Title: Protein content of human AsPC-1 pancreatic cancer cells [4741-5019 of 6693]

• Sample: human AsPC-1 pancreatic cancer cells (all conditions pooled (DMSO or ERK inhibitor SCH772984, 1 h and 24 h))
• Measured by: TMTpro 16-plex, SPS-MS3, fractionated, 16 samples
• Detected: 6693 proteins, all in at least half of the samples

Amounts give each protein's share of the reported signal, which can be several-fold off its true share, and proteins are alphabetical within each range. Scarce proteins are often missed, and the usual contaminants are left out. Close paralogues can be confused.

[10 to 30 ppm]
• ABCD1 ATP-binding cassette sub-family D member 1
• ABITRAM Protein Abitram
• ADAMTSL4 ADAMTS-like protein 4
• AKTIP AKT-interacting protein
• ALG3 Dol-P-Man:Man(5)GlcNAc(2)-PP-Dol alpha-1,3-mannosyltransferase
• AP4E1 AP-4 complex subunit epsilon-1
• AP5Z1 AP-5 complex subunit zeta-1
• APPL1 DCC-interacting protein 13-alpha
• ARHGAP23 Rho GTPase-activating protein 23
• ARNT Aryl hydrocarbon receptor nuclear translocator
• ARPP19 cAMP-regulated phosphoprotein 19
• ATG13 Autophagy-related protein 13
• ATP6V1G1 V-type proton ATPase subunit G 1
• ATP8B1 Phospholipid-transporting ATPase IC
• ATXN7L3B Ataxin-7-like protein 3B
• AVEN Cell death regulator Aven
• BLM RecQ-like DNA helicase BLM
• C1GALT1 Glycoprotein-N-acetylgalactosamine 3-beta-galactosyltransferase 1
• C3 Complement C3
• C6orf132 Uncharacterized protein C6orf132
• CACUL1 CDK2-associated and cullin domain-containing protein 1
• CAMSAP1 Calmodulin-regulated spectrin-associated protein 1
• CAPN15 Calpain-15
• CBR3 Carbonyl reductase [NADPH] 3
• CCDC32 Coiled-coil domain-containing protein 32
• CCNT1 Cyclin-T1
• CDC42EP2 Cdc42 effector protein 2
• CDK5RAP1 Mitochondrial tRNA methylthiotransferase CDK5RAP1
• CDK9 Cyclin-dependent kinase 9
• CFAP20 Cilia- and flagella-associated protein 20
• CNTFR Ciliary neurotrophic factor receptor subunit alpha
• COL7A1 Collagen alpha-1(VII) chain
• COQ5 2-methoxy-6-polyprenyl-1,4-benzoquinol methylase, mitochondrial
• COQ8B Atypical kinase COQ8B, mitochondrial
• COX17 Cytochrome c oxidase copper chaperone
• COX19 Cytochrome c oxidase assembly protein COX19
• CREB1 Cyclic AMP-responsive element-binding protein 1
• CRLF3 Cytokine receptor-like factor 3
• DCAKD Dephospho-CoA kinase domain-containing protein
• DCUN1D3 DCN1-like protein 3
• DDA1 DET1- and DDB1-associated protein 1
• DHX34 Probable ATP-dependent RNA helicase DHX34
• DHX35 Probable ATP-dependent RNA helicase DHX35
• DKK1 Dickkopf-related protein 1
• DPAGT1 UDP-N-acetylglucosamine--dolichyl-phosphate N-acetylglucosaminephosphotransferase
• DSN1 Kinetochore-associated protein DSN1 homolog
• ENDOG Endonuclease G, mitochondrial
• FAM120B Constitutive coactivator of peroxisome proliferator-activated receptor gamma
• FAM83A Protein FAM83A
• FANCD2 Fanconi anemia group D2 protein
• FASTKD1 FAST kinase domain-containing protein 1, mitochondrial
• FOXO3 Forkhead box protein O3
• FRRS1 Ferric-chelate reductase 1
• GGA1 ADP-ribosylation factor-binding protein GGA1
• GGCX Vitamin K-dependent gamma-carboxylase
• GIGYF1 GRB10-interacting GYF protein 1
• GOLPH3L Golgi phosphoprotein 3-like
• GOSR2 Golgi SNAP receptor complex member 2
• GUF1 Translation factor GUF1, mitochondrial
• GXYLT1 Glucoside xylosyltransferase 1
• HERC6 Probable E3 ubiquitin-protein ligase HERC6
• HID1 Protein HID1
• HINT3 Adenosine 5'-monophosphoramidase HINT3
• HOMER3 Homer protein homolog 3
• HPS3 BLOC-2 complex member HPS3
• HSDL1 Inactive hydroxysteroid dehydrogenase-like protein 1
• IBTK Inhibitor of Bruton tyrosine kinase
• IFITM3 Interferon-induced transmembrane protein 3
• IFT172 Intraflagellar transport protein 172 homolog
• IRAK4 Interleukin-1 receptor-associated kinase 4
• KCTD9 BTB/POZ domain-containing protein KCTD9
• KIAA1191 Putative monooxygenase p33MONOX
• KIAA2013 Uncharacterized protein KIAA2013
• KRAS GTPase KRas
• LENG9 Leukocyte receptor cluster member 9
• MAFF Transcription factor MafF
• MALSU1 Mitochondrial assembly of ribosomal large subunit protein 1
• MALT1 Mucosa-associated lymphoid tissue lymphoma translocation protein 1
• MARCHF5 E3 ubiquitin-protein ligase MARCHF5
• MARS2 Methionine--tRNA ligase, mitochondrial
• MCUR1 Mitochondrial calcium uniporter regulator 1
• MED10 Mediator of RNA polymerase II transcription subunit 10
• MEF2D Myocyte-specific enhancer factor 2D
• MGA MAX gene-associated protein
• MIEF1 Mitochondrial dynamics protein MIEF1
• MLX Max-like protein X
• MRM2 rRNA methyltransferase 2, mitochondrial
• MRPL17 Large ribosomal subunit protein bL17m
• MRPL54 Large ribosomal subunit protein mL54
• MRPS16 Small ribosomal subunit protein bS16m
• MRPS21 Small ribosomal subunit protein bS21m
• MT-CO1 Cytochrome c oxidase subunit 1
• MTERF3 Transcription termination factor 3, mitochondrial
• NCOA6 Nuclear receptor coactivator 6
• NDUFAF1 Complex I intermediate-associated protein 30, mitochondrial
• NME7 Nucleoside diphosphate kinase homolog 7
• NUDT15 Nucleotide triphosphate diphosphatase NUDT15
• OARD1 ADP-ribose glycohydrolase OARD1
• OMA1 Metalloendopeptidase OMA1, mitochondrial
• OSGEPL1 tRNA N6-adenosine threonylcarbamoyltransferase, mitochondrial
• OXNAD1 Oxidoreductase NAD-binding domain-containing protein 1
• PARG Poly(ADP-ribose) glycohydrolase
• PARL Presenilin-associated rhomboid-like protein, mitochondrial
• PAXIP1 PAX-interacting protein 1
• PCLAF PCNA-associated factor
• PEX6 Peroxisomal ATPase PEX6
• PGPEP1 Pyroglutamyl-peptidase 1
• PHACTR4 Phosphatase and actin regulator 4
• PHRF1 PHD and RING finger domain-containing protein 1
• PMM1 Phosphomannomutase 1
• PMS2 Mismatch repair endonuclease PMS2
• POGLUT1 Protein O-glucosyltransferase 1
• PRCP Lysosomal Pro-X carboxypeptidase
• PRODH2 Hydroxyproline dehydrogenase
• PRPF38B Pre-mRNA-splicing factor 38B
• PRPF39 Pre-mRNA-processing factor 39
• PSMG4 Proteasome assembly chaperone 4
• PTGR3 Prostaglandin reductase 3
• PTP4A2 Protein tyrosine phosphatase type IVA 2
• RBPMS RNA-binding protein with multiple splicing
• RBX1 E3 ubiquitin-protein ligase RBX1
• RCE1 CAAX prenyl protease 2
• RDH13 Retinol dehydrogenase 13
• RETREG3 Reticulophagy regulator 3
• RGS10 Regulator of G-protein signaling 10
• RIOK2 Serine/threonine-protein kinase RIO2
• RIOX1 Ribosomal oxygenase 1
• RPUSD2 Pseudouridylate synthase RPUSD2
• RUFY2 RUN and FYVE domain-containing protein 2
• SAAL1 Protein SAAL1
• SAP30 Histone deacetylase complex subunit SAP30
• SCO1 Protein SCO1 homolog, mitochondrial
• SDHAF4 Succinate dehydrogenase assembly factor 4, mitochondrial
• SDHC Succinate dehydrogenase cytochrome b560 subunit, mitochondrial
• SENP3 Sentrin-specific protease 3
• SGK2 Serine/threonine-protein kinase Sgk2
• SH3BP5L SH3 domain-binding protein 5-like
• SIRT3 NAD-dependent protein deacetylase sirtuin-3, mitochondrial
• SLC25A32 Solute carrier family 25 member 32
• SLC35A1 CMP-sialic acid transporter
• SLC35F2 Solute carrier family 35 member F2
• SLC7A6OS Probable RNA polymerase II nuclear localization protein SLC7A6OS
• SMARCD1 SWI/SNF-related matrix-associated actin-dependent regulator of chromatin subfamily D member 1
• SPCS1 Signal peptidase complex subunit 1
• SPPL2B Signal peptide peptidase-like 2B
• SPRY4 Protein sprouty homolog 4
• STK17B Serine/threonine-protein kinase 17B
• STK32C Serine/threonine-protein kinase 32C
• SUDS3 Sin3 histone deacetylase corepressor complex component SDS3
• SUPT4H1 Transcription elongation factor SPT4
• SYNJ1 Synaptojanin-1
• SYPL1 Synaptophysin-like protein 1
• TFPI Tissue factor pathway inhibitor
• TIA1 Cytotoxic granule associated RNA binding protein TIA1
• TMEM11 Transmembrane protein 11, mitochondrial
• TMEM181 Transmembrane protein 181
• TMEM70 Transmembrane protein 70, mitochondrial
• TNFRSF10B Tumor necrosis factor receptor superfamily member 10B
• TNS4 Tensin-4
• TOMM7 Mitochondrial import receptor subunit TOM7 homolog
• TRIM22 E3 ubiquitin-protein ligase TRIM22
• TTC19 Tetratricopeptide repeat protein 19, mitochondrial
• TTF2 Transcription termination factor 2
• TUBGCP4 Gamma-tubulin complex component 4
• UBE2F NEDD8-conjugating enzyme UBE2F
• UBE2G2 Ubiquitin-conjugating enzyme E2 G2
• UBL7 Ubiquitin-like protein 7
• UEVLD Ubiquitin-conjugating enzyme E2 variant 3
• UNC119B Protein unc-119 homolog B
• USF2 Upstream stimulatory factor 2
• USP11 Ubiquitin carboxyl-terminal hydrolase 11
• VSIR V-type immunoglobulin domain-containing suppressor of T-cell activation
• WASHC2C WASH complex subunit 2C
• WRAP53 Telomerase Cajal body protein 1
• ZFC3H1 Zinc finger C3H1 domain-containing protein
• ZFP64 Zinc finger protein 64

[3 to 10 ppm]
• AAGAB Alpha- and gamma-adaptin-binding protein p34
• ACTR1B Beta-centractin
• ALKBH5 RNA demethylase ALKBH5
• ANKRD13A Ankyrin repeat domain-containing protein 13A
• ARL6IP4 ADP-ribosylation factor-like protein 6-interacting protein 4
• ARMH3 Armadillo-like helical domain-containing protein 3
• ATG2B Autophagy-related protein 2 homolog B
• ATP11B Phospholipid-transporting ATPase IF
• B3GLCT Beta-1,3-glucosyltransferase
• BLOC1S1 Biogenesis of lysosome-related organelles complex 1 subunit 1
• BRCA2 Breast cancer type 2 susceptibility protein
• BTBD2 BTB/POZ domain-containing protein 2
• C1GALT1C1 C1GALT1-specific chaperone 1
• CACTIN Splicing factor Cactin
• CASP3 Caspase-3
• CCDC43 Coiled-coil domain-containing protein 43
• CDC42EP4 Cdc42 effector protein 4
• CDIPT CDP-diacylglycerol--inositol 3-phosphatidyltransferase
• CHEK1 Serine/threonine-protein kinase Chk1
• CHMP3 Charged multivesicular body protein 3
• CHMP4C Charged multivesicular body protein 4c
• CLN6 Ceroid-lipofuscinosis neuronal protein 6
• COQ3 Ubiquinone biosynthesis O-methyltransferase, mitochondrial
• COQ6 Ubiquinone biosynthesis monooxygenase COQ6, mitochondrial
• COX6C Cytochrome c oxidase subunit 6C
• CTU2 Cytoplasmic tRNA 2-thiolation protein 2
• DCP1A mRNA-decapping enzyme 1A
• DDX59 Probable ATP-dependent RNA helicase DDX59
• F2RL1 Proteinase-activated receptor 2
• F8A1 40-kDa huntingtin-associated protein
• FA2H Fatty acid 2-hydroxylase
• FAM83D Protein FAM83D
• GFER FAD-linked sulfhydryl oxidase ALR
• KIF13A Kinesin-like protein KIF13A
• KYAT1 Kynurenine--oxoglutarate transaminase 1
• LBH Protein LBH
• LDAH Lipid droplet-associated hydrolase
• LIN9 Protein lin-9 homolog
• MAP3K6 Mitogen-activated protein kinase kinase kinase 6
• MAP4K3 Mitogen-activated protein kinase kinase kinase kinase 3
• METTL15 12S rRNA N(4)-cytidine methyltransferase METTL15
• Mgu Uroporphyrinogen-III synthase
• MMP7 Matrilysin
• MRPL52 Large ribosomal subunit protein mL52
• MT-ND4 NADH-ubiquinone oxidoreductase chain 4
• MTMR10 Myotubularin-related protein 10
• NF2 Merlin
• NFYA Nuclear transcription factor Y subunit alpha
• NFYC Nuclear transcription factor Y subunit gamma
• NHSL1 NHS-like protein 1
• NKIRAS1 NF-kappa-B inhibitor-interacting Ras-like protein 1
• NSMCE3 Non-structural maintenance of chromosomes element 3 homolog
• NSUN4 5-cytosine rRNA methyltransferase NSUN4
• OFD1 Centriole and centriolar satellite protein OFD1
• OGFOD2 2-oxoglutarate and iron-dependent oxygenase domain-containing protein 2
• PANK2 Pantothenate kinase 2, mitochondrial
• PBX1 Pre-B-cell leukemia transcription factor 1
• PHF23 PHD finger protein 23
• PHKG2 Phosphorylase b kinase gamma catalytic chain, liver/testis isoform
• PIK3R1 Phosphatidylinositol 3-kinase regulatory subunit alpha
• PJA2 E3 ubiquitin-protein ligase Praja-2
• PNKP Bifunctional polynucleotide phosphatase/kinase
• POLE4 DNA polymerase epsilon subunit 4
• PPP1R12C Protein phosphatase 1 regulatory subunit 12C
• PSMB10 Proteasome subunit beta type-10
• PTCD2 Pentatricopeptide repeat-containing protein 2, mitochondrial
• PTK6 Protein-tyrosine kinase 6
• PTPMT1 Phosphatidylglycerophosphatase and protein-tyrosine phosphatase 1
• PXMP4 Peroxisomal membrane protein 4
• RAB12 Ras-related protein Rab-12
• RAP2B Ras-related protein Rap-2b
• RIPK3 Receptor-interacting serine/threonine-protein kinase 3
• RNPEPL1 Aminopeptidase RNPEPL1
• RREB1 Ras-responsive element-binding protein 1
• RXRB Retinoic acid receptor RXR-beta
• SFXN4 Sideroflexin-4
• SIK3 Serine/threonine-protein kinase SIK3
• SIRT6 NAD-dependent protein deacylase sirtuin-6
• SLC25A16 Solute carrier family 25 member 16
• SLC30A6 Zinc transporter 6
• SLC44A1 Choline transporter-like protein 1
• SNX7 Sorting nexin-7
• SOS1 Son of sevenless homolog 1
• TAF10 Transcription initiation factor TFIID subunit 10
• TANGO6 Transport and Golgi organization protein 6 homolog
• TBCC Tubulin-specific chaperone C
• TDP2 Tyrosyl-DNA phosphodiesterase 2
• TIMELESS Protein timeless homolog
• TIMM17B Mitochondrial import inner membrane translocase subunit Tim17-B
• TMEM115 Transmembrane protein 115
• TMEM176B Transmembrane protein 176B
• TNFRSF6B Tumor necrosis factor receptor superfamily member 6B
• TRAF6 TNF receptor-associated factor 6
• TRIM4 E3 ubiquitin-protein ligase TRIM4
• TTC33 Tetratricopeptide repeat protein 33
• UBLCP1 Ubiquitin-like domain-containing CTD phosphatase 1
• UBR3 E3 ubiquitin-protein ligase UBR3
• USP28 Ubiquitin carboxyl-terminal hydrolase 28
• USP42 Ubiquitin carboxyl-terminal hydrolase 42
• ZDHHC6 Palmitoyltransferase ZDHHC6
• ZFP36L2 mRNA decay activator protein ZFP36L2
• ZMAT2 Zinc finger matrin-type protein 2
• ZNF703 Zinc finger protein 703